Cln8 Protein CLN8 in Mus musculus

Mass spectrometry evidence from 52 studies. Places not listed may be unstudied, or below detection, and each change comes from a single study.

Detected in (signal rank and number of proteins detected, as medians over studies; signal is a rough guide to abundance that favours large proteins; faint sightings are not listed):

  liver-recruited macrophages	#1400 of 4600 (1 study)
  splenic red pulp macrophages	#1800 of 6400 (1 study)
  peritoneal macrophages	#2200 of 6800 (1 study)
  cultured microglia	#2500 of 7000 (1 study)
  spinal cord macrophages	#2800 of 8400 (1 study)
  skeletal muscle	#2800 of 7500 (2 studies, 2500 to 3200)
  IMG microglial cells	#3100 of 7700 (2 studies, 2300 to 3800)
  osteoclasts	#2200 of 3500 (1 study)
  cerebral cortex	#2900 of 5900 (2 studies, 980 to 4900)
  bone marrow-derived macrophages	#3300 of 6300 (3 studies, 2200 to 3900)
  microglia	#3400 of 6500 (6 studies, 1700 to 6300)
  embryonic fibroblasts	#4000 of 8900 (2 studies, 3400 to 4600)
  preosteoclasts	#3200 of 5600 (1 study)
  cortical neurons	#3500 of 6000 (1 study)
  MutuDC cells	#3600 of 6400 (1 study)
  gonadal white adipocytes	#3900 of 7600 (1 study)
  liver	#3900 of 7300 (12 studies, middle half 3400 to 4600)
  BV-2 cells	#4000 of 7100 (2 studies, 3900 to 4100)
  thoracic aorta	#4300 of 7900 (1 study)
  spleen	#4400 of 8500 (4 studies, 3900 to 5000)
  neural progenitor cells	#3900 of 6300 (1 study)
  liver sinusoidal endothelial cells	#4000 of 6500 (1 study)
  visceral adipose tissue	#4700 of 8700 (1 study)
  dorsal root ganglion	#4800 of 8800 (2 studies)
  brown adipose tissue	#4800 of 7900 (1 study)
  subcutaneous adipose tissue	#5100 of 8700 (1 study)
  brain endothelial cells	#4900 of 7200 (1 study)
  hippocampus	#5100 of 7800 (2 studies, 4400 to 5900)
  CD8+ T cells	#5300 of 7700 (1 study)
  hepatoma cells	#5900 of 8600 (1 study)
  primary neurons	#6200 of 9200 (1 study)

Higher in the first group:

  Compound 27 Elovl1 inhibitor (7 days) vs vehicle, in membrane fraction of bone marrow cells from INR leukemic mice co-cultured with bone marrow endothelial cells: 2.3x (n=3)
  CD3/CD28 activation for 48 h vs non-stimulated, empty vector, in primary CD4+ T cells from mice transduced with an empty vector: quantified only in Control 48 h (n=4)
  hepatocyte Atg7 knockout with p62 T352A vs control, in cytoplasmic fraction of livers from 3-month-old C57BL/6 mice: 2.1x

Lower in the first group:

  7-nitroindazole vs untreated, in Cntnap2 knockout, in cerebral cortex of 6-week-old male mice: 1.9x (n=4)
  CMTR1 conditional knockout (Emx1-Cre) vs wild type, in hippocampus of 10-week-old male mice: 1.7x (n=4)
  Ndufs4 knockout vs non-targeting control, in allograft tumors of mouse melanoma cells grown in C57BL/6 mice: 1.7x (n=4)

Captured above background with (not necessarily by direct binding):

  PSD95-TurboID in stratum oriens vs control TurboID, in biotinylated proteins captured from hippocampal CA1 of mice: 2.8x (n=4)